mcu-1, Calcium uniporter protein, mitochondrial, Caenorhabditis elegans

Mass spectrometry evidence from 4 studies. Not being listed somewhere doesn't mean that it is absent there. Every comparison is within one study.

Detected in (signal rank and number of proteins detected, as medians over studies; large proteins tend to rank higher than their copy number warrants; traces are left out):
* whole organism — no. 2300 of 5300 (1 study)
* whole body — no. 3000 of 5200 (2 studies, 2500 to 3500)
* L4 larva — no. 3500 of 6000 (1 study)

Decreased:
* whole daf-2(e1370) mutant Caenorhabditis elegans larvae | L3 larvae (exiting dauer) vs dauer larvae | quantified only in dauer (n=3)